Bos taurus Thyroid hormone receptor interactor 10 (TRIP10)

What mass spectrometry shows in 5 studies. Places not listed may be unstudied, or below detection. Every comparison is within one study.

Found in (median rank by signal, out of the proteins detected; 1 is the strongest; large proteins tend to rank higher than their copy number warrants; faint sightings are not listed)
testis — #2100 of 4400 (1 study)
submandibular gland — #2100 of 3100 (1 study)
kidney — #3000 of 5200 (1 study)
myoblasts — #2900 of 4800 (1 study)

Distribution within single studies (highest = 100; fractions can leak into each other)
endometrium decellularized extracellular matrix 100, ovarian medulla decellularized extracellular matrix 78, oviduct decellularized extracellular matrix 69, ovarian cortex decellularized extracellular matrix 44

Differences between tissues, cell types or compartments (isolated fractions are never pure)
Bos taurus decellularized extracellular matrix | ovarian cortex vs ovarian medulla | 1.7-fold lower (n=10)